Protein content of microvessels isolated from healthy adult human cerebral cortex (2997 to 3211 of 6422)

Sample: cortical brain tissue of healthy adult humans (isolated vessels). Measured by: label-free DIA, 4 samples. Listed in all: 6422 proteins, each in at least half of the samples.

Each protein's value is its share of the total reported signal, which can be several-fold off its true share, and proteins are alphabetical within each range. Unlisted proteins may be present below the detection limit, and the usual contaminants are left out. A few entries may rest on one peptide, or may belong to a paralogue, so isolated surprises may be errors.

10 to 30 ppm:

| symbol | protein name |
| --- | --- |
| ABCE1 | ATP-binding cassette sub-family E member 1 |
| ABHD17B | Alpha/beta hydrolase domain-containing protein 17B |
| ACOT8 | Acyl-coenzyme A thioesterase 8 |
| ACYP2 | Acylphosphatase-2 |
| AGTRAP | Type-1 angiotensin II receptor-associated protein |
| AHNAK2 | Protein AHNAK2 |
| AIF1L | Allograft inflammatory factor 1-like |
| AIFM2 | Ferroptosis suppressor protein 1 |
| AKR1A1 | Aldo-keto reductase family 1 member A1 |
| ANKFY1 | Rabankyrin-5 |
| ANKH | Mineralization regulator ANKH |
| ANP32B | Acidic leucine-rich nuclear phosphoprotein 32 family member B |
| APOA4 | Apolipoprotein A-IV |
| ARHGAP17 | Rho GTPase-activating protein 17 |
| ATG9A | Autophagy-related protein 9A |
| BCKDK | Branched-chain alpha-ketoacid dehydrogenase kinase |
| BCL2L1 | Bcl-2-like protein 1 |
| C2CD2L | Phospholipid transfer protein C2CD2L |
| CAMK2A | Calcium/calmodulin-dependent protein kinase type II subunit alpha |
| CARS2 | Probable cysteine--tRNA ligase, mitochondrial |
| CAST | Calpastatin |
| CCDC6 | Coiled-coil domain-containing protein 6 |
| CCDC9 | Coiled-coil domain-containing protein 9 |
| CD200 | OX-2 membrane glycoprotein |
| CD302 | CD302 antigen |
| CD320 | CD320 antigen |
| CD99L2 | CD99 antigen-like protein 2 |
| CDC42EP4 | Cdc42 effector protein 4 |
| CDH11 | Cadherin-11 |
| CERS6 | Ceramide synthase 6 |
| CHD2 | Chromodomain-helicase-DNA-binding protein 2 |
| CHMP6 | Charged multivesicular body protein 6 |
| CLPP | ATP-dependent Clp protease proteolytic subunit, mitochondrial |
| CMPK2 | UMP-CMP kinase 2, mitochondrial |
| COL6A2 | Collagen alpha-2(VI) chain |
| CPEB3 | Cytoplasmic polyadenylation element-binding protein 3 |
| CPNE6 | Copine-6 |
| CRELD2 | Protein disulfide isomerase CRELD2 |
| CRK | Adapter molecule crk |
| CSK | Tyrosine-protein kinase CSK |
| CSNK1A1 | Casein kinase I isoform alpha |
| CSTF3 | Cleavage stimulation factor subunit 3 |
| CTBS | Di-N-acetylchitobiase |
| CYBA | Cytochrome b-245 light chain |
| CYP2U1 | Cytochrome P450 2U1 |
| DAGLB | Diacylglycerol lipase-beta |
| DCLK1 | Serine/threonine-protein kinase DCLK1 |
| DHCR24 | Delta(24)-sterol reductase |
| DHRSX | Polyprenol dehydrogenase |
| DLG2 | Disks large homolog 2 |
| DMD | Dystrophin |
| DMXL2 | DmX-like protein 2 |
| DNAJA3 | DnaJ homolog subfamily A member 3, mitochondrial |
| DNAJB2 | DnaJ homolog subfamily B member 2 |
| EFEMP1 | EGF-containing fibulin-like extracellular matrix protein 1 |
| EIF2AK2 | Interferon-induced, double-stranded RNA-activated protein kinase |
| EIF4E | Eukaryotic translation initiation factor 4E |
| EIF4G2 | Eukaryotic translation initiation factor 4 gamma 2 |
| EML4 | Echinoderm microtubule-associated protein-like 4 |
| EPHA4 | Ephrin type-A receptor 4 |
| EPHB4 | Ephrin type-B receptor 4 |
| EPN1 | Epsin-1 |
| EPS15 | Epidermal growth factor receptor substrate 15 |
| ERC1 | ELKS/Rab6-interacting/CAST family member 1 |
| F2 | Prothrombin |
| FAM120B | Constitutive coactivator of peroxisome proliferator-activated receptor gamma |
| FAM234A | Protein FAM234A |
| FARP1 | FERM, ARHGEF and pleckstrin domain-containing protein 1 |
| FBLN2 | Fibulin-2 |
| FITM2 | Acyl-coenzyme A diphosphatase FITM2 |
| FOXK1 | Forkhead box protein K1 |
| FXR1 | RNA-binding protein FXR1 |
| FZD6 | Frizzled-6 |
| G3BP1 | Ras GTPase-activating protein-binding protein 1 |
| GAS7 | Growth arrest-specific protein 7 |
| GBF1 | Golgi-specific brefeldin A-resistance guanine nucleotide exchange factor 1 |
| GIMAP7 | GTPase IMAP family member 7 |
| GIT1 | ARF GTPase-activating protein GIT1 |
| GNG12 | Guanine nucleotide-binding protein G(I)/G(S)/G(O) subunit gamma-12 |
| GNG3 | Guanine nucleotide-binding protein G(I)/G(S)/G(O) subunit gamma-3 |
| GOSR1 | Golgi SNAP receptor complex member 1 |
| GRSF1 | G-rich sequence factor 1 |
| HAPLN4 | Hyaluronan and proteoglycan link protein 4 |
| HDHD5 | Haloacid dehalogenase-like hydrolase domain-containing 5 |
| HYCC1 | Hyccin |
| HYCC2 | Hyccin 2 |
| IFIT3 | Interferon-induced protein with tetratricopeptide repeats 3 |
| IGHV4-61/IGHV4-39/IGHV4-59/… | Immunoglobulin heavy variable 4-61 |
| IGKV3-7/IGKV3D-7/IGKV3-15 | Probable non-functional immunoglobulin kappa variable 3-7 |
| IL6ST | Interleukin-6 receptor subunit beta |
| INTS1 | Integrator complex subunit 1 |
| INTS15 | Integrator complex subunit 15 |
| ISY1 | Pre-mRNA-splicing factor ISY1 homolog |
| KIAA0513 | Uncharacterized protein KIAA0513 |
| KIAA1671 | Uncharacterized protein KIAA1671 |
| KIF2A | Kinesin-like protein KIF2A |
| L2HGDH | L-2-hydroxyglutarate dehydrogenase, mitochondrial |
| LHFPL2 | LHFPL tetraspan subfamily member 2 protein |
| LRP8 | Low-density lipoprotein receptor-related protein 8 |
| LSR | Lipolysis-stimulated lipoprotein receptor |
| LUC7L3 | Luc7-like protein 3 |
| MAPK9 | Mitogen-activated protein kinase 9 |
| MCCC1 | Methylcrotonoyl-CoA carboxylase subunit alpha, mitochondrial |
| MED14 | Mediator of RNA polymerase II transcription subunit 14 |
| MEN1 | Menin |
| MFAP1 | Microfibrillar-associated protein 1 |
| MFN1 | Mitofusin-1 |
| MGAT1 | Alpha-1,3-mannosyl-glycoprotein 2-beta-N-acetylglucosaminyltransferase |
| MINDY1 | Ubiquitin carboxyl-terminal hydrolase MINDY-1 |
| MMAB | Corrinoid adenosyltransferase MMAB |
| MMP9 | Matrix metalloproteinase-9 |
| MOB1B/MOB1A | MOB kinase activator 1B |
| MRPL1 | Large ribosomal subunit protein uL1m |
| MRPL12 | Large ribosomal subunit protein bL12m |
| MRPL4 | Large ribosomal subunit protein uL4m |
| MRPL45 | Large ribosomal subunit protein mL45 |
| MRPL57 | Large ribosomal subunit protein mL63 |
| MRPS11 | Small ribosomal subunit protein uS11m |
| MRPS28 | Small ribosomal subunit protein bS1m |
| MSRA | Mitochondrial peptide methionine sulfoxide reductase |
| MT3 | Metallothionein-3 |
| MTCL3 | Microtubule cross-linking factor 3 |
| MTFR1L | Mitochondrial fission regulator 1-like |
| MXRA7 | Matrix-remodeling-associated protein 7 |
| NANS | N-acetylneuraminate-9-phosphate synthase |
| NARS2 | Asparaginyl-tRNA synthetase |
| NBEA | Neurobeachin |
| NDRG4 | Protein NDRG4 |
| NHLRC3 | NHL repeat-containing protein 3 |
| NOC2L | Nucleolar complex protein 2 homolog |
| NPDC1 | Neural proliferation differentiation and control protein 1 |
| NPLOC4 | Nuclear protein localization protein 4 homolog |
| NQO2 | Ribosyldihydronicotinamide dehydrogenase [quinone] |
| NRN1 | Neuritin |
| NTPCR | Cancer-related nucleoside-triphosphatase |
| NUDT3 | Diphosphoinositol polyphosphate phosphohydrolase 1 |
| OGA | Protein O-GlcNAcase |
| OGDHL | 2-oxoglutarate dehydrogenase-like, mitochondrial |
| OGFRL1 | Opioid growth factor receptor-like protein 1 |
| OSTC | Oligosaccharyltransferase complex subunit OSTC |
| PDE4B | 3',5'-cyclic-AMP phosphodiesterase 4B |
| PDPK1 | 3-phosphoinositide-dependent protein kinase 1 |
| PDZD8 | PDZ domain-containing protein 8 |
| PFDN2 | Prefoldin subunit 2 |
| PGM5 | Phosphoglucomutase-like protein 5 |
| PHYKPL | 5-phosphohydroxy-L-lysine phospho-lyase |
| PLP2 | Proteolipid protein 2 |
| PLXDC2 | Plexin domain-containing protein 2 |
| PLXND1 | Plexin-D1 |
| PMVK | Phosphomevalonate kinase |
| PTK2B | Protein-tyrosine kinase 2-beta |
| PTPN1 | Tyrosine-protein phosphatase non-receptor type 1 |
| PTPRD | Receptor-type tyrosine-protein phosphatase delta |
| PTPRK | Receptor-type tyrosine-protein phosphatase kappa |
| PXN | Paxillin |
| RAB34 | Ras-related protein Rab-34 |
| RAB3GAP2 | Rab3 GTPase-activating protein non-catalytic subunit |
| RANBP10 | Ran-binding protein 10 |
| RBM12B | RNA-binding protein 12B |
| RBM4 | RNA-binding protein 4 |
| RBM42 | RNA-binding protein 42 |
| RCN2 | Reticulocalbin-2 |
| RETREG2 | Reticulophagy regulator 2 |
| RETSAT | All-trans-retinol 13,14-reductase |
| RHEB | GTP-binding protein Rheb |
| RPS21 | Small ribosomal subunit protein eS21 |
| RPS27L | Ribosomal protein eS27-like |
| RSL1D1 | Ribosomal L1 domain-containing protein 1 |
| RTF2 | Replication termination factor 2 |
| SAE1 | SUMO-activating enzyme subunit 1 |
| SBF1 | Myotubularin-related protein 5 |
| SGIP1 | SH3-containing GRB2-like protein 3-interacting protein 1 |
| SGTA | Small glutamine-rich tetratricopeptide repeat-containing protein alpha |
| SHFL | Shiftless antiviral inhibitor of ribosomal frameshifting protein |
| SIGIRR | Single Ig IL-1-related receptor |
| SLC15A4 | Solute carrier family 15 member 4 |
| SLC22A17 | Solute carrier family 22 member 17 |
| SLC27A3 | Long-chain fatty acid transport protein 3 |
| SLC2A4 | Solute carrier family 2, facilitated glucose transporter member 4 |
| SLC35B2 | Adenosine 3'-phospho 5'-phosphosulfate transporter 1 |
| SLC43A3 | Equilibrative nucleobase transporter 1 |
| SLC6A17 | Sodium-dependent neutral amino acid transporter SLC6A17 |
| SLK | STE20-like serine/threonine-protein kinase |
| SMARCA2 | SWI/SNF-related matrix-associated actin-dependent regulator of chromatin subfamily A member 2 |
| SMCHD1 | Structural maintenance of chromosomes flexible hinge domain-containing protein 1 |
| SNAP29 | Synaptosomal-associated protein 29 |
| SNW1 | SNW domain-containing protein 1 |
| STX6 | Syntaxin-6 |
| STXBP5 | Syntaxin-binding protein 5 |
| SUGP1 | SURP and G-patch domain-containing protein 1 |
| SYNE2 | Nesprin-2 |
| TBC1D24 | TBC1 domain family member 24 |
| TIMM21 | Mitochondrial import inner membrane translocase subunit Tim21 |
| TMBIM1 | Protein lifeguard 3 |
| TPRG1L | Tumor protein p63-regulated gene 1-like protein |
| TPT1 | Translationally-controlled tumor protein |
| TRAPPC3 | Trafficking protein particle complex subunit 3 |
| TRIP12 | E3 ubiquitin-protein ligase TRIP12 |
| TUBA1A | Tubulin alpha-1A chain |
| UBA6 | Ubiquitin-like modifier-activating enzyme 6 |
| UBE4A | Ubiquitin conjugation factor E4 A |
| UBL4A | Ubiquitin-like protein 4A |
| VMA12 | Vacuolar ATPase assembly protein VMA12 |
| VMP1 | Vacuole membrane protein 1 |
| VPS39 | Vam6/Vps39-like protein |
| VPS51 | Vacuolar protein sorting-associated protein 51 homolog |
| WDR12 | Ribosome biogenesis protein WDR12 |
| XPC | DNA repair protein complementing XP-C cells |
| XPO4 | Exportin-4 |
| YIF1A | Protein YIF1A |
| YLPM1 | YLP motif-containing protein 1 |
| YTHDC1 | YTH domain-containing protein 1 |
| ZC3H18 | Zinc finger CCCH domain-containing protein 18 |
| ZDHHC17 | Palmitoyltransferase ZDHHC17 |
| ZW10 | Centromere/kinetochore protein zw10 homolog |